== dre-1 (F-box protein dre-1) in Caenorhabditis elegans ==

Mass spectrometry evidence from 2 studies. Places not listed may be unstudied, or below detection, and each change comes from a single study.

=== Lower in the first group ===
whole L1 larvae of Caenorhabditis elegans (wild type N2) | UV-B (60 mJ/cm2, 6 h) vs mock treatment | 7.7× (n=5)
whole L1 larvae of Caenorhabditis elegans lin-52(n771) mutants | UV-B (60 mJ/cm2, 6 h) vs mock treatment | 2.4× (n=5)
whole adult C. elegans worms | day 5 vs day 1 of adulthood, wild type | 2.2× (n=4)